== Schizosaccharomyces pombe vtc2 (Vacuolar transporter chaperone complex subunit 2) ==

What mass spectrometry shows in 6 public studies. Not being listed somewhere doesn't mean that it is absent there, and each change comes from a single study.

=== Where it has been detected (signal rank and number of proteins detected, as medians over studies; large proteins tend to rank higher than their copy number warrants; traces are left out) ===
  cultured cells [#430 of 1800 (4 studies, 390 to 680)]

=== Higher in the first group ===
  phosphate-free medium for 4 h vs before starvation [Schizosaccharomyces pombe whole-cell lysates]: 1.7-fold
  phosphate-free medium for 8 h vs before starvation [Schizosaccharomyces pombe whole-cell lysates]: 2.4-fold
  phosphate-free medium for 12 h vs before starvation [Schizosaccharomyces pombe whole-cell lysates]: 2.9-fold
  phosphate-free medium for 24 h vs before starvation [Schizosaccharomyces pombe whole-cell lysates]: 3.8-fold
  phosphate starvation for 12 h vs phosphate-replete medium [culture medium of Schizosaccharomyces pombe cells grown in defined synthetic medium for 12 h]: 5.7-fold (n=3)